== Dmel\CG6567 palmitoyl-protein hydrolase, Drosophila melanogaster ==

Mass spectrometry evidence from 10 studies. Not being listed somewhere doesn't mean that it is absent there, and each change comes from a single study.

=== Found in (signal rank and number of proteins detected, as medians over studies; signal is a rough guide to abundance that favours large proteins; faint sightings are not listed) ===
- testis; no. 990 of 5700 (1 study)
- larva; no. 980 of 5100 (2 studies, 790 to 1200)
- prepupa; no. 1300 of 6900 (1 study)
- midgut; no. 1200 of 2400 (1 study)
- S2R+ cells; no. 1800 of 4200 (1 study)
- flight muscle; no. 1500 of 2200 (1 study)
- head; no. 2500 of 5800 (2 studies)

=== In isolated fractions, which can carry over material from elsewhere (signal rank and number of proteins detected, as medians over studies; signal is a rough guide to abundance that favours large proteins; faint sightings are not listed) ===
- L2-4 cells, membranes; no. 890 of 3900 (1 study)
- L2-4 cells, soluble nuclear extract; no. 940 of 3800 (1 study)
- L2-4 cells, cytoplasm; no. 960 of 3300 (1 study)

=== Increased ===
- P. entomophila infection (16 h) vs uninfected — dissected guts of adult male Drosophila melanogaster — 1.8x (n=5)
- P. entomophila infection (16 h) vs uninfected — dissected guts of adult female Drosophila melanogaster — 1.9x (n=5)